## BT_1956 (Putative cell surface protein), Bacteroides thetaiotaomicron

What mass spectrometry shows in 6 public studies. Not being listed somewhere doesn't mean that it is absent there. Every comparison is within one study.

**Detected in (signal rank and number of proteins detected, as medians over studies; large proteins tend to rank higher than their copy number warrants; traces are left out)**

  cultured cells — rank 690 of 2000 (3 studies, 690 to 950)
  cultured cells (Bacteroides thetaiotaomicron with Agathobacter rectalis) — rank 970 of 2000 (1 study)

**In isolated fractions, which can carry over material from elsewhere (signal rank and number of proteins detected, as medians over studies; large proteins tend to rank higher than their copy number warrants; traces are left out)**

  cultured cells, outer membrane vesicles — rank 46 of 760 (1 study)
  cultured cells, membranes — rank 200 of 3200 (1 study)

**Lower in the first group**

  Bacteroides thetaiotaomicron VPI-5482 cultures in minimal medium; egg-white protein vs glucose as sole carbon source: 6.2× (n=3)
  Bacteroides thetaiotaomicron VPI-5482 cultures in minimal medium; mucin vs glucose as sole carbon source: 11× (n=3)
  Bacteroides thetaiotaomicron VPI-5482 cultures in minimal medium; soy protein vs glucose as sole carbon source: 11× (n=3)
  Bacteroides thetaiotaomicron VPI-5482 cultures in minimal medium; yeast protein vs glucose as sole carbon source: 3.7× (n=3)

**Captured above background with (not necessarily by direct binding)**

  streptavidin enrichment from Bacteroides thetaiotaomicron cells grown in minimal medium; B12-ABP probe vs unlabeled vitamin B12, both clicked with biotin-azide: quantified only in B12-ABP with biotin (n=4)